## Tp53bp2 (Apoptosis-stimulating of p53 protein 2), Mus musculus [Q8CG79]

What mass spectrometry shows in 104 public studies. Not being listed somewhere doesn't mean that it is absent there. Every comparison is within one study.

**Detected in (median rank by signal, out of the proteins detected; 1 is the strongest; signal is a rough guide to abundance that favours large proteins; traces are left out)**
- Hepa 1-6 cells | no. 1500 of 7800 (1 study)
- glomeruli | no. 1800 of 9700 (1 study)
- glomerulus | no. 2400 of 6300 (3 studies, 2100 to 2600)
- lung | no. 2700 of 6300 (13 studies, middle half 2000 to 3500)
- brain endothelial cells | no. 2900 of 7200 (1 study)
- ML-1 cells | no. 2900 of 7000 (1 study)
- MIN6 cells | no. 3300 of 8300 (1 study)
- embryo head | no. 3300 of 7400 (1 study)
- forebrain | no. 3400 of 7600 (1 study)
- primary neurons | no. 3800 of 9200 (1 study)
- hepatocytes | no. 3400 of 7100 (2 studies, 3100 to 3700)
- podocytes | no. 3000 of 5500 (2 studies, 1800 to 4200)
- head | no. 3200 of 5800 (1 study)
- cortical GFP-negative cells | no. 2900 of 4700 (1 study)
- neocortex | no. 3000 of 5100 (1 study)
- spinal cord | no. 3600 of 6900 (1 study)
- liver | no. 3600 of 6800 (19 studies, middle half 3200 to 4200)
- E0771 cells | no. 3400 of 6000 (1 study)
- embryo | no. 3300 of 5700 (1 study)
- blastocyst | no. 3200 of 5200 (2 studies, 2700 to 3600)
- lung fibroblasts | no. 3800 of 7100 (1 study)
- visceral adipose tissue | no. 4300 of 8700 (1 study)
- subcutaneous adipose tissue | no. 4300 of 8700 (1 study)
- retina | no. 4000 of 7300 (1 study)
- muscle stem cells | no. 3600 of 5900 (2 studies, 2600 to 4500)
- B16-F10 cells | no. 4000 of 7400 (1 study)
- mIMCD3 cells | no. 3500 of 5400 (1 study)
- kidney glomerulus | no. 4400 of 8800 (1 study)
- NIH-3T3 cells | no. 3900 of 6200 (2 studies, 3900 to 4000)
- kidney | no. 4400 of 7800 (4 studies, 3200 to 5000)
- gastruloids | no. 3700 of 5500 (1 study)
- brain | no. 4900 of 9400 (3 studies, 4100 to 5200)
- neuroblastoma tumor | no. 4600 of 8200 (2 studies, 3900 to 5300)
- CGR8 cells | no. 3900 of 6000 (1 study)
- embryonic stem cells | no. 4000 of 6100 (3 studies, 2900 to 4400)
- hepatoma cells | no. 4800 of 8600 (1 study)
- heart | no. 4000 of 6000 (2 studies, 2900 to 5000)
- cortical neurons | no. 4800 of 8600 (1 study)
- cerebral cortex | no. 4800 of 8600 (1 study)
- cerebellum | no. 4200 of 6300 (2 studies, 3900 to 4500)
- thalamus | no. 5000 of 8800 (1 study)
- brown adipose tissue | no. 4800 of 7900 (1 study)
- kidney tubules | no. 4400 of 6600 (1 study)
- hippocampus | no. 4500 of 6900 (2 studies, 4500 to 4600)
- embryonic fibroblasts | no. 4700 of 7300 (8 studies, middle half 4400 to 4800)
- striatum | no. 4700 of 7200 (4 studies, 3700 to 5100)
- pluripotent stem cells | no. 4700 of 7000 (1 study)
- colon epithelial cells | no. 4900 of 7300 (2 studies, 4700 to 5100)
- spermatocytes | no. 4800 of 7000 (1 study)
- spleen | no. 6100 of 8800 (2 studies, 6000 to 6300)

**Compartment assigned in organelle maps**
- actin-binding proteins | cortical neurons

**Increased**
- CYLD-deficient vs wild-type, day 4 of reprogramming — mouse embryonic fibroblasts and early iPSC colonies during reprogramming with Yamanaka factors — 1.6-fold (n=3)
- 120 h vs 0 h — mouse embryonic stem cell-derived gastruloids — 1.7-fold (n=3)

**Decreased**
- DSS colitis day 80 vs healthy — decellularized extracellular matrix of colon from mice — 3.4-fold (n=5)
- CRM12 C. rodentium-attached cells (6 dpi) vs uninfected — EpCAM+ colonic epithelial cells sorted from distal colon of C57BL/6 mice — 1.3-fold (n=3)
- zygotene vs leptotene spermatocytes — sorted male germ cells from mouse testis — 1.5-fold (n=3)
- early diplotene vs late pachytene spermatocytes — sorted male germ cells from mouse testis — quantified only in Late pachytene (n=3)

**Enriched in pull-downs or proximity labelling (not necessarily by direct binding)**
- astrocyte TurboID pull-down vs tdTomato control pull-down, both PBS-injected — streptavidin pull-downs of biotinylated proteins from cortex of adult mice with astrocyte-specific AAV expression — 5.5-fold (n=3)
- astrocyte TurboID pull-down vs tdTomato control pull-down, both LPS-injected — streptavidin pull-downs of biotinylated proteins from cortex of adult mice with astrocyte-specific AAV expression — 9.4-fold (n=3)
- anti-Menin pull-down vs control IgG pull-down — cerebral cortex of E18.5 mouse embryos — quantified only in Menin IP (n=2)
- Myc-BirA*-TRIM67 deltaRING pull-down vs Myc-BirA* alone — streptavidin pull-downs of biotinylated proteins from cultured mouse embryonic cortical neurons — 2.6-fold (n=2)
- microcystin-LR beads vs empty beads, double knockout cells — microcystin-LR bead pull-downs from mouse embryonic fibroblasts — 12-fold (n=3)
- CLOCK pull-down vs IgG control, ZT4 — chromatin immunoprecipitates from formaldehyde-crosslinked kidney of C57BL/6N mice — quantified only in CLOCK ZT4 (n=4)
- BMAL1 pull-down vs IgG control, ZT7 — chromatin immunoprecipitates from formaldehyde-crosslinked lung of C57BL/6N mice — quantified only in BMAL1 ZT7 (n=3)
- 3XFLAG-YAP pull-down vs 3XFLAG-Ruby pull-down — anti-FLAG pull-downs from conditionally immortalized mouse podocytes (hsMPs) expressing 3XFLAG-tagged protein — quantified only in YAP bait (n=5)

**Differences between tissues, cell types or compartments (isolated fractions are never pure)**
- lung vs liver, ZT10 — Mus musculus nuclear extract — 3.4-fold higher (n=3)

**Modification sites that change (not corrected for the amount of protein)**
- S328 phosphorylation (Q8CG79): insulin (100 nM, 10 min) vs no insulin, in control cells — mouse 3T3-L1 adipocytes differentiated in culture — quantified only in control insulin (n=6)
- S328 phosphorylation (Q8CG79): p38a deletion (4-hydroxytamoxifen) vs ethanol vehicle — mouse mammary tumour cells with a conditional p38a (Mapk14) allele, SILAC-labelled cultures, phosphopeptide-enriched — 4.1-fold higher (n=7)
- S410 phosphorylation (Q8CG79): 4OHT induction of cRAF-ErT2 (2 h) vs non-induced, both with DMSO — Erk1-knockout, Erk2-null mouse embryonic stem cells expressing analogue-sensitive Erk2 Q103A and inducible cRAF-ErT2 — 1.5-fold higher (n=3)
- S410 phosphorylation (Q8CG79): pilocarpine-induced status epilepticus vs mock treatment, both 4 h after, diazepam given to both — hippocampus of adult male C57BL/6N mice — 1.3-fold higher (n=4)
- S410 phosphorylation (Q8CG79): p38a deletion (4-hydroxytamoxifen) vs ethanol vehicle — mouse mammary tumour cells with a conditional p38a (Mapk14) allele, SILAC-labelled cultures, phosphopeptide-enriched — 1.7-fold higher (n=7)
- S479 phosphorylation (Q8CG79): HBSS starvation (1 h) vs fed DMEM, in ULK1-re-expressing cells — ULK1/ULK2 double knockout mouse embryonic fibroblasts — 1.6-fold higher (n=5)
- S479 phosphorylation (Q8CG79): wild-type ULK1 vs kinase-dead ULK1 — mouse embryonic fibroblast lysate immobilized on beads, on-bead in vitro kinase assay — 7.8-fold lower (n=3)
- S575 phosphorylation (Q8CG79): pilocarpine-induced status epilepticus vs mock treatment, both 24 h after, diazepam given to both — hippocampus of adult male C57BL/6N mice — 1.5-fold higher (n=4)
- S697 phosphorylation (Q8CG79): Ybx1 shRNA knockdown vs non-targeting shRNA — mouse Ba/F3 pro-B cells expressing JAK2 V617F — 2.5-fold lower (n=4)